**Mus musculus G-rich sequence factor 1 (Grsf1)**

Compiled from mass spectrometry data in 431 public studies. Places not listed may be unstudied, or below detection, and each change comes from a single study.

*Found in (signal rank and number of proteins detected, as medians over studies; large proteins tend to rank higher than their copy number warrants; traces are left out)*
mini-oocytes — rank 210 of 6000 (1 study)
Pfa1 embryonic fibroblasts — rank 210 of 1900 (1 study)
MIN6 cells — rank 1200 of 8300 (1 study)
cardiac outflow tract — rank 1200 of 6200 (1 study)
Neuro-2a cells — rank 1100 of 5200 (4 studies, 910 to 1600)
hepatoma cells — rank 1500 of 8600 (1 study)
NSC-34 cells — rank 1300 of 6300 (1 study)
MPC3 cells — rank 910 of 2500 (1 study)
full-grown oocytes — rank 1100 of 3800 (2 studies, 380 to 1900)
spermatogonia — rank 1600 of 7300 (1 study)
neuroblastoma tumor — rank 1700 of 8200 (2 studies, 1500 to 1900)
retinal progenitor cells — rank 1300 of 4700 (1 study)
cardiomyocytes — rank 760 of 1600 (4 studies, 610 to 1100)
orthotopic ovarian tumor — rank 620 of 930 (1 study)
kidney medullary cells — rank 1300 of 4200 (1 study)
brainstem — rank 1500 of 5000 (2 studies, 710 to 2200)
somites — rank 1800 of 7500 (1 study)
embryo — rank 1700 of 5700 (1 study)
spermatocytes — rank 1800 of 7000 (1 study)
ML-1 cells — rank 1900 of 7000 (1 study)
left ventricle — rank 1600 of 4900 (4 studies, 1200 to 1600)
LM3 cells — rank 1700 of 5800 (1 study)
heart infarct border zone — rank 1200 of 2900 (1 study)
pancreatic cancer cells — rank 1900 of 7100 (1 study)
lung fibroblasts — rank 1900 of 7100 (1 study)
anterior presomitic mesoderm — rank 2000 of 7500 (1 study)
head — rank 1700 of 5800 (1 study)
posterior presomitic mesoderm — rank 2000 of 7400 (1 study)
Pfa1 cells — rank 1500 of 4100 (1 study)
right ventricle — rank 1700 of 4900 (3 studies, 1400 to 1900)
brown adipose tissue — rank 1600 of 4700 (8 studies, middle half 1100 to 1800)
Hoxb8 progenitor cells — rank 1700 of 4800 (1 study)
podocytes — rank 2100 of 7400 (1 study)
pancreatic epithelial cells — rank 1800 of 5400 (1 study)
muscle stem cells — rank 2100 of 6900 (1 study)
heart — rank 1600 of 3900 (29 studies, middle half 1100 to 1800)
primary hepatocytes — rank 1800 of 4900 (2 studies, 1000 to 2600)
embryonic stem cells — rank 1800 of 4900 (26 studies, middle half 1600 to 2500)
dorsal root ganglion — rank 2300 of 7900 (3 studies, 1300 to 3200)
heart left ventricle — rank 1700 of 4200 (5 studies, 790 to 2300)
CLU177 cells — rank 1700 of 4100 (1 study)
pluripotent stem cells — rank 2300 of 7000 (1 study)
cortical neurons (Mus musculus with West Nile virus) — rank 1900 of 4800 (1 study)
embryonic cerebral cortex — rank 2200 of 6200 (2 studies, 970 to 3300)
embryonic fibroblasts — rank 2200 of 6400 (21 studies, middle half 1800 to 2600)
blood progenitor cells — rank 2500 of 8300 (1 study)
gastruloids — rank 2000 of 5000 (1 study)
small cell lung cancer cells — rank 2100 of 5700 (1 study)
KP-1 cells — rank 1700 of 3600 (1 study)
colon epithelium (Mus musculus with Citrobacter rodentium) — rank 2300 of 6300 (1 study)
Th2 cells — rank 2500 of 7200 (1 study)
renal proximal tubule cells — rank 1300 of 2000 (1 study)
immortalized bone marrow-derived macrophages — rank 2000 of 4400 (5 studies, 1000 to 2800)
adipose tissue — rank 2400 of 6500 (1 study)
soleus muscle — rank 2100 of 4800 (5 studies, 1500 to 3000)
fibroblasts — rank 2400 of 6400 (2 studies, 1700 to 3000)
BV-2 cells — rank 2300 of 6200 (3 studies, 2000 to 3100)
NIH-3T3 cells — rank 2300 of 5700 (5 studies, 1900 to 3800)
kidney — rank 2300 of 5700 (21 studies, middle half 2000 to 3000)
immortalized macrophages — rank 2100 of 4900 (1 study)
left atrium — rank 2300 of 5500 (1 study)
kidney tubules — rank 2400 of 6100 (2 studies, 2300 to 2500)
embryo head — rank 2700 of 7400 (1 study)
colon — rank 3000 of 9400 (2 studies, 2000 to 4100)
primary myoblasts — rank 2300 of 5000 (2 studies, 1800 to 2800)
IMG microglial cells — rank 2800 of 7700 (2 studies, 2700 to 2900)
C2C12 cells — rank 2500 of 6100 (2 studies, 2000 to 3100)
CGR8 cells — rank 2500 of 6000 (1 study)
CD8+ T cells — rank 2700 of 6800 (9 studies, middle half 2100 to 3200)
mIMCD-3 cells — rank 2300 of 5100 (2 studies)
Th17 cells — rank 2500 of 6000 (1 study)
osteoclasts — rank 1900 of 3400 (1 study)
GT1-7 cells — rank 2000 of 3700 (1 study)
right atrium — rank 2500 of 5500 (1 study)
MutuDC cells — rank 2700 of 6400 (1 study)
MEF cells — rank 2400 of 5100 (1 study)
intestinal organoids — rank 2300 of 4600 (3 studies, 1700 to 2300)
neural stem cells — rank 2100 of 4000 (3 studies, 1300 to 2400)
reprogrammed hepatocytes — rank 2100 of 3800 (1 study)
J774A.1 cells — rank 2700 of 5900 (1 study)
testis — rank 3200 of 8400 (3 studies, 3100 to 4800)
rectus femoris muscle — rank 1800 of 2700 (1 study)
lung adenocarcinoma cells — rank 2600 of 5500 (1 study)
intestinal epithelial cells — rank 3000 of 7300 (1 study)
LLC cells — rank 2600 of 5500 (1 study)
B16-F10 cells — rank 3100 of 7400 (1 study)
N9 microglia — rank 2800 of 6300 (1 study)
small intestine epithelium — rank 2500 of 4900 (1 study)
spinal cord neural stem cells — rank 2600 of 5400 (1 study)
lung tumor — rank 2400 of 4400 (1 study)
morula — rank 2400 of 4300 (2 studies, 1600 to 3200)
pre-B cells — rank 2000 of 3100 (1 study)
hepatocytes — rank 3000 of 6600 (3 studies, 1100 to 3100)
iKras PDAC cells — rank 2700 of 5100 (1 study)
round spermatids — rank 2900 of 6100 (2 studies, 2700 to 3100)
hematopoietic progenitor cells — rank 3000 of 6600 (1 study)
liver — rank 2800 of 5500 (57 studies, middle half 2400 to 3300)
cortical neurons — rank 2800 of 5800 (6 studies, 2100 to 3600)
tenocytes — rank 3000 of 6200 (1 study)
Ba/F3 cells — rank 2700 of 5300 (2 studies, 2000 to 3500)
spinal cord stem cell cultures — rank 2700 of 4900 (1 study)
Y1 cells — rank 2200 of 3400 (1 study)
ovary — rank 3200 of 6900 (2 studies, 3100 to 3300)
KPK cells — rank 2300 of 3700 (1 study)
glomerulus — rank 3300 of 7200 (2 studies, 2900 to 3700)
thalamus — rank 3600 of 8800 (1 study)
MH22a cells — rank 3100 of 6300 (1 study)
neocortex — rank 2800 of 5100 (1 study)
colon epithelial cells — rank 3000 of 5800 (4 studies, 1200 to 4400)
cortical cultures — rank 2600 of 4200 (1 study)
skeletal muscle — rank 2400 of 3800 (7 studies, 1500 to 3000)
blastocyst — rank 2800 of 5100 (2 studies, 2500 to 3200)
BMA3.1A7 cells — rank 3000 of 5500 (1 study)
activated splenocytes — rank 2800 of 5000 (1 study)
large intestine — rank 3400 of 7300 (1 study)
activated CD4+ T cells — rank 2700 of 4400 (1 study)
spinal cord — rank 2900 of 5300 (2 studies, 2100 to 3700)
muscle — rank 2400 of 3500 (1 study)
bEnd.3 cells — rank 2900 of 5300 (2 studies)
hippocampal neurons — rank 3400 of 7300 (2 studies, 3200 to 3600)
microglia — rank 3200 of 6300 (3 studies, 2900 to 5300)
brain endothelial cells — rank 3200 of 6400 (2 studies, 3100 to 3300)
fetal liver HSPCs — rank 2500 of 3800 (1 study)
brain — rank 3400 of 6800 (18 studies, middle half 3100 to 4000)
activated B cells — rank 3600 of 7800 (2 studies, 3100 to 4100)
pancreatic islets — rank 3500 of 7200 (4 studies, 2500 to 4800)
cancer-associated fibroblasts — rank 3100 of 5500 (1 study)
primary neurons — rank 4000 of 9200 (1 study)
Hepa 1-6 cells — rank 3300 of 6100 (2 studies, 2300 to 4300)
intestine — rank 3700 of 7800 (2 studies, 3100 to 4300)
cytotoxic T cells — rank 3400 of 6600 (5 studies, 2700 to 3600)
RAW264.7 cells — rank 3200 of 5700 (2 studies, 2800 to 3600)
pancreatic cancer organoids — rank 3100 of 5100 (1 study)
γδT17 cells — rank 3400 of 6100 (1 study)
pancreas — rank 3700 of 7400 (2 studies)
retina — rank 3000 of 4800 (7 studies, 1500 to 4400)
cortical GFP-negative cells — rank 3000 of 4700 (1 study)
astrocytes — rank 3700 of 6800 (2 studies, 3400 to 3900)
preCFU-E bone marrow progenitors — rank 3000 of 4400 (1 study)
epididymal white adipose tissue — rank 3700 of 6700 (2 studies, 3600 to 3800)
T cells — rank 3700 of 6800 (2 studies, 3500 to 3900)
quadriceps muscle — rank 3100 of 4700 (2 studies, 2500 to 3700)
forebrain excitatory neurons — rank 3100 of 4700 (1 study)
gonadal white adipocytes — rank 3900 of 7600 (1 study)
calvarial osteoblasts — rank 3200 of 4800 (1 study)
colon (Mus musculus with Citrobacter rodentium) — rank 3100 of 4700 (1 study)
lymph node T cells — rank 3800 of 7000 (1 study)
cortical astrocytes — rank 3700 of 6500 (1 study)
diaphragm — rank 3700 of 6100 (1 study)
gonadal adipose tissue — rank 3800 of 6400 (1 study)
spleen — rank 4300 of 8100 (5 studies, 3300 to 5200)
splenic red pulp macrophages — rank 3800 of 6400 (1 study)
cerebral cortex — rank 3900 of 6900 (6 studies, 3500 to 4600)
small intestine — rank 3700 of 6000 (2 studies, 2800 to 4600)
hippocampus — rank 3900 of 6700 (8 studies, middle half 3400 to 4800)
cerebellum — rank 3800 of 6300 (6 studies, 1100 to 4500)
B cells — rank 4200 of 7500 (1 study)
hypothalamus — rank 4000 of 6700 (4 studies, 3500 to 4300)
bone marrow-derived macrophages — rank 3900 of 6400 (4 studies, 3900 to 4300)
skin fibroblasts — rank 3600 of 5400 (1 study)
CD4+ T cells — rank 4200 of 7100 (3 studies, 4100 to 5000)
subcutaneous white adipose tissue — rank 4200 of 7100 (2 studies, 3900 to 4600)
B16 cells — rank 3800 of 5600 (1 study)
stomach — rank 4400 of 7700 (3 studies, 3800 to 4600)
pelvis — rank 4000 of 6100 (1 study)
striatum — rank 4100 of 6500 (5 studies, 2900 to 5300)
E0771 cells — rank 4000 of 6000 (1 study)
subcutaneous adipose tissue — rank 4800 of 8700 (1 study)
ileum — rank 4100 of 6100 (1 study)
prefrontal cortex — rank 4200 of 6400 (1 study)
distal colon — rank 4100 of 6000 (1 study)
visceral adipose tissue — rank 5000 of 8700 (1 study)
lung — rank 4400 of 6800 (8 studies, middle half 3900 to 4700)
cultured microglia — rank 4500 of 7000 (1 study)
bone marrow — rank 4200 of 6200 (1 study)
forebrain — rank 4700 of 7600 (1 study)
mast cells — rank 4400 of 6600 (1 study)
thymus — rank 4900 of 7900 (2 studies, 4600 to 5200)
glomeruli — rank 5500 of 9700 (1 study)
peritoneal macrophages — rank 4600 of 6800 (1 study)
sciatic nerve — rank 4900 of 7100 (2 studies, 4800 to 4900)
kidney glomerulus — rank 5600 of 8800 (1 study)

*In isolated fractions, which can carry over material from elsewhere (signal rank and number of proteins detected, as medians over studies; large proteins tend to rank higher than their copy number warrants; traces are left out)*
heart, mitochondria — rank 330 of 1700 (3 studies, 300 to 390)
iKras PDAC cells, RNA-bound proteins (OOPS interface) — rank 540 of 2200 (1 study)
kidney, nuclear extract — rank 1000 of 7200 (1 study)
brown adipocytes, mitochondria — rank 700 of 3200 (1 study)
heart, membranes — rank 960 of 4900 (1 study)
GT1-7 cells, mitochondria — rank 870 of 3400 (1 study)
brown adipose tissue, mitochondria — rank 980 of 4300 (1 study)
embryonic stem cells, nuclear extract — rank 940 of 3800 (1 study)
mesothelial cells, membranes — rank 1200 of 6000 (1 study)
C2C12 cells, cytoplasm — rank 1600 of 6900 (1 study)
embryonic stem cells, nucleus — rank 1700 of 6700 (1 study)
small intestinal epithelial cells, membranes — rank 1900 of 6400 (1 study)

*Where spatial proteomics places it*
mitochondrion — E14TG2a cells

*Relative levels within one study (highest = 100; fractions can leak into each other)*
left ventricle 100, right ventricle 82, left atrium 51, right atrium 44
kidney 100, thymus 12
BV-2 cells 100, cultured microglia 29, microglia 19
kidney 100, liver 85, brain 58
heart 100, kidney 62, small intestine 50, liver 42, down to bone marrow 23
dorsal root ganglion 100, dorsal spinal cord 42, paw skin 24, sciatic nerve 23
fractions of 4T1 cells: motile vesicles 100, blebbisomes 47, 2800 g pellet 2, large extracellular vesicles 2, down to small extracellular vesicles 1

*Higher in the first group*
primary B cells from mouse lymph nodes, activated in culture | LPS + IL-4 stimulation vs naive | 2.5x (n=3)
primary B cells from mouse lymph nodes | activated vs naive | 6x (n=3)
CD19+ B cells sorted from lymph nodes of adult C57BL/6 mice | LPS and IL-4 (24 h) vs naive | 4.5x (n=3)
splenic CD23+ B cells from mice, purified and stimulated in vitro | TLR9 ligand added vs none, in wild-type B cells stimulated with anti-IgM and anti-CD40 | 1.3x (n=4)
splenic CD23+ B cells from mice, purified and stimulated in vitro | TLR9 ligand added vs none, in Rock1 knockout B cells stimulated with anti-IgM and anti-CD40 | 1.3x (n=4)
B cells purified from lymph nodes of adult C57BL/6 mice | anti-CD40 (40 h) vs naive | 2.3x (n=3)
B cells purified from lymph nodes of adult C57BL/6 mice | anti-CD40 + IL-4 (40 h) vs naive | 5.6x (n=3)
B cells purified from lymph nodes of adult C57BL/6 mice | anti-IgM (40 h) vs naive | 8.5x (n=3)
B cells purified from lymph nodes of adult C57BL/6 mice | anti-IgM + anti-CD40 (40 h) vs naive | 9.9x (n=3); this study has 2 more such comparisons
crude mitochondrial fraction from brown adipose tissue of adult mice | cold (6 °C) for 7 days vs thermoneutrality (30 °C) | quantified only in cold 7 d (n=3)
mouse C3H10T1/2 cells | Acly shRNA knockdown vs control | 1.7x (n=3)
primary CD4+ T cells from mice transduced with an empty vector | CD3/CD28 activation for 24 h vs non-stimulated, empty vector | 2.1x (n=4)
primary CD4+ T cells from mice transduced with an empty vector | CD3/CD28 activation for 48 h vs non-stimulated, empty vector | 2.8x (n=4)
CD8+ T cells from wild-type mice | CD3/CD28 stimulation for 48 h vs not stimulated, Foxk1 knockout | 3.9x (n=4)
in vitro activated cytotoxic T lymphocytes from mouse, maintained in IL-2 | Usp30 knockout vs wild type, both restimulated with anti-CD3 for 4.5 h plus cycloheximide | 1.5x (n=4)
mouse embryonic fibroblasts and early iPSC colonies during reprogramming with Yamanaka factors | CYLD-deficient vs wild-type, day 4 of reprogramming | 1.5x (n=3)
mouse embryonic fibroblasts and early iPSC colonies during reprogramming with Yamanaka factors | day 3 vs day 0 of reprogramming, wild-type | 1.8x (n=3)
mouse embryonic fibroblasts and early iPSC colonies during reprogramming with Yamanaka factors | day 3 vs day 0 of reprogramming, CYLD-deficient | 1.6x (n=3)
46C mouse embryonic stem cells | 2i + LIF medium vs serum + LIF medium | 1.9x (n=2)
gastrocnemius muscle of adult male mice | COX10 knockout vs wild type | 2.2x (n=3)
mouse embryonic stem cell-derived gastruloids | 48 h vs 0 h | 1.6x (n=3)
mouse embryonic stem cell-derived gastruloids | 72 h vs 0 h | 2.3x (n=3)
mouse embryonic stem cell-derived gastruloids | 96 h vs 0 h | 3.5x (n=3)
mouse embryonic stem cell-derived gastruloids | 120 h vs 0 h | 2.2x (n=3)
Percoll-purified mitochondria from hearts of mice | Mterf4 knockout vs control | 1.6x (n=4)
Percoll-purified mitochondria from hearts of mice | Lrpprc knockout vs control at 7 weeks of age | 1.5x (n=4)
immortalized mouse macrophages with CRISPR MARCKS knockout | LPS (6 h) vs untreated, in MARCKS knockout cells | 1.8x (n=3)
intestinal epithelial cells isolated from the colon of mice | wild-type Citrobacter rodentium infection vs uninfected | 1.3x (n=2)
cultured mouse keratinocytes co-cultured with dermal fibroblasts | Foxn1 overexpression vs GFP control, both in normoxia | 1.9x
cultured mouse keratinocytes co-cultured with dermal fibroblasts | Foxn1 overexpression vs GFP control, both in hypoxia | 4.8x
liver of male C57BL/6 mice | NPLC0393 vs no NPLC0393, both with CCl4 | 1.5x (n=3)
liver of mice | liver-specific Lonp1 knockout vs wild type | 2.1x (n=3)
liver of mice | partial hepatectomy vs control | 1.6x (n=7)
tibialis anterior skeletal muscle of adult mice | p300/CBP double knockout (day 3) vs wild type | 1.3x (n=3)
subcutaneous white adipose tissue of male C57BL/6J mice | cold (5 °C) vs thermoneutral (30 °C), 3 weeks | 2.9x (n=5)

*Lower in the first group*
primary B cells from mouse lymph nodes, activated in culture | rapamycin vs no rapamycin, both with anti-IgM + anti-CD40 + IL-4 | 2.6x (n=3)
mouse Ba/F3 cells expressing FLT3-ITD with the insertion in the juxtamembrane domain | quizartinib (24 h) vs untreated | 1.7x (n=4)
mouse Ba/F3 cells expressing FLT3-ITD with the insertion in the tyrosine kinase domain | quizartinib (24 h) vs untreated | 1.8x (n=4)
CD8 T cells from spleen of mice | Ant2 knockout vs wild type | quantified only in Wild type (n=5)
EpCAM+ colonic epithelial cells sorted from distal colon of C57BL/6 mice | C. rodentium-attached vs non-attached cells, wild-type infection at 6 dpi | 1.4x (n=3)
cultured mouse cells with mutant ZNG1 vs cultured mouse cells with wild-type ZNG1 | ZNG1 mutant vs wild type, both with Beng50 | 2.3x (n=4)
mouse embryonic stem cells (E14TG2a) differentiated towards epiblast-like cells | 48 h of epiblast-like cell induction vs untreated | 2x (n=4)
mouse embryonic stem cells (E14TG2a) differentiated towards epiblast-like cells | 72 h of epiblast-like cell induction vs untreated | 2.3x (n=4)
mouse E14Tg2a embryonic stem cells | epiblast-like stem cells (72 h) vs 2iL ground state | 2.1x (n=3)
mouse E14Tg2a embryonic stem cells | 2iL to serum/LIF for 3 days vs 2iL | 2.1x (n=3)
mouse E14Tg2a embryonic stem cells | 2iL to serum/LIF for 7 days vs 2iL | 2.5x (n=3)
mouse E14Tg2a embryonic stem cells | PD0325901 only (CHIR99021 withdrawn) for 3 days vs 2iL | 1.6x (n=3)
neutrophils differentiated from mouse Hoxb8 cells for 4 days vs mouse Hoxb8 cell-derived progenitors, before differentiation | day 4 neutrophils vs day 0 progenitors, control cells | 4.5x (n=3)
immortalized bone-marrow-derived macrophages from mice | Pam3CSK4 (100 ng/mL, 6 h) vs untreated | 2.5x (n=3)
mini-gut organoids grown from mouse Lgr5+ intestinal stem cells in Matrigel | differentiated enterocyte-like state (Wnt inhibition with IWP-2) vs crypt-like state (Wnt stimulation with CHIR99021) | 1.6x (n=3)
mini-gut organoids grown in Matrigel from mouse Lgr5+ intestinal stem cells | differentiated (Wnt inhibition, IWP-2) vs crypt-like (Wnt stimulation, CHIR99021) | 1.6x (n=3)
kidney of adult mice | unilateral ureteral obstruction vs sham operation | quantified only in Sham (n=5)
liver of male C57BL/6 mice | CCl4 vs olive oil control | 1.6x (n=3)
cytoplasmic fraction of livers from 3-month-old C57BL/6 mice | hepatocyte-specific Atg7 knockout vs control | 2.6x
liver of adult male CD2F1 mice | C26 tumour-bearing cachexia vs PBS control, both vehicle-treated | 1.7x (n=4)
mouse macrophages in culture | Neisseria OMVs (50 µg/mL, 24 h) vs PBS | 1.6x (n=3)
macrophages differentiated in culture from mouse Hoxb8 progenitors with M-CSF | poly(I:C) (10 µg/ml, 24 h) vs untrained | 1.7x (n=4)
mouse MBEC4 brain microvascular endothelial cells | low arginine vs normal arginine medium, both with DMSO | 1.7x (n=3)
mouse MBEC4 brain microvascular endothelial cells | low arginine vs normal arginine medium, both with GCN2iB | 2.1x (n=3)
allograft tumors of mouse melanoma cells grown in C57BL/6 mice | Ndufs4 knockout vs non-targeting control | 1.3x (n=4)
neocortex lysate of CD-1 mice | E15.5 vs E14 | 2.1x (n=3)
mouse NIH/3T3 fibroblasts | cycloheximide vs control | quantified only in Control (n=4)
oocytes isolated from mouse ovaries | postnatal day 10 vs day 5 | 1.7x (n=6)
mouse RAW264.7 macrophage cells | heat stress vs control | 1.5x (n=3)
right ventricle of mice | Pkp2 conditional knockout vs control | 1.3x (n=5)
spleen of C57BL/6J mice | 4 weeks vs 1 week of age | 1.8x (n=10)

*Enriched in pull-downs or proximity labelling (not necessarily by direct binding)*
RNA-bound peptides from brain cells of 12-week-old wild-type and R6/2 Huntington's disease model mice | UV cross-linked vs non-cross-linked, wild type | 58x (n=5)
RNA-bound peptides from brain cells of 12-week-old wild-type and R6/2 Huntington's disease model mice | UV cross-linked vs non-cross-linked, R6/2 model | 82x (n=5)
APEX2 proximity-labelling streptavidin pull-downs from mouse C2C12 myoblasts | Twinkle-APEX2 vs empty vector | quantified only in Twinkle-APEX2 (n=3)
APEX2 proximity-labelling streptavidin pull-downs from mouse C2C12 myoblasts | Twinkle-K320E-APEX2 vs empty vector | quantified only in K320E-APEX2 (n=3)
lysates of differentiated mouse CAD cells | NET RNA probe pull-down vs FLUC RNA probe pull-down | 5.2x (n=4)
lysates of differentiated mouse CAD cells | TRAK RNA probe pull-down vs FLUC RNA probe pull-down | 3.2x (n=4)
affinity pull-downs from cultured mouse cells | FUS pull-down vs control pull-down | 2.8x (n=4)
streptavidin pull-downs from L3-L5 dorsal root ganglia of adult mice fed biotin water | Advillin-Cre TurboID vs Cre-negative control, both given biotin water | 15x (n=8)
anti-PROX1 and control IgG chromatin pull-downs from crosslinked nuclear extracts of liver of adult C57BL/6N mice | PROX1 pull-down vs control IgG | quantified only in PROX1 (n=4)
oligo-dT pull-downs of mRNA-bound proteins from mouse mIMCD-3 cells | UV-crosslinked vs non-crosslinked oligo-dT pull-down, hypoxia | 3.8x (n=3)
RNA pull-downs from mouse Neuro-2a cells | let-7c pull-down vs negative control RNA pull-down | quantified only in let-7c (n=3)
RNA pull-downs from mouse Neuro-2a cells | let-7c pull-down vs beads alone | quantified only in let-7c (n=3)
lysates of differentiated mouse Neuro-2a cells | NET RNA probe pull-down vs FLUC RNA probe pull-down | 4.3x (n=4)
lysates of differentiated mouse Neuro-2a cells | TRAK RNA probe pull-down vs FLUC RNA probe pull-down | 3.4x (n=4)
co-immunoprecipitations from mouse N2A cells expressing HA-tagged human SFPQ variants or empty vector | altSFPQ pull-down vs empty vector | 2.3x (n=4)
antibody-guided proximity-labeling pull-downs from mouse RAW264.7 macrophage cells | SSBP1 antibody vs PABPC1 antibody | 5.9x (n=3)

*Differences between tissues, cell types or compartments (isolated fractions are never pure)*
extracellular vesicles from mouse 4T1 breast cancer cells | MoVes vs small EVs | 200x higher (n=3)
extracellular vesicles from mouse 4T1 breast cancer cells | MoVes vs large EVs | 49x higher (n=3)
Mus musculus | dorsal spinal cord vs dorsal root ganglia | 2.4x lower (n=6)
FACS-sorted cells from mouse embryonic stem cell-derived gastruloids | GFP-positive vs reporter-negative cells | 2.5x higher (n=3)
FACS-sorted cells from mouse embryonic stem cell-derived gastruloids | RFP-positive vs reporter-negative cells | 2.8x lower (n=3)
Mus musculus | kidney vs brain | 1.7x higher (n=2)
Mus musculus nuclear extract | kidney vs liver, ZT4 | 3.3x higher (n=3)
Mus musculus nuclear extract | kidney vs liver, ZT7 | 2.8x higher (n=3)
heart tissue of mice | left atrium vs left ventricle | 1.9x lower (n=3)
Mus musculus | liver vs brain | 1.5x higher (n=2)
Mus musculus | lung vs kidney | quantified only in kidney (n=3)
Mus musculus nuclear extract | lung vs liver, ZT7 | 2x lower (n=3)
Mus musculus nuclear extract | lung vs liver, ZT10 | 2.6x lower (n=3)
mouse neural stem cells | nucleus vs cytosol | 1.7x lower (n=4)
heart tissue of mice | right atrium vs right ventricle | 1.9x lower (n=3)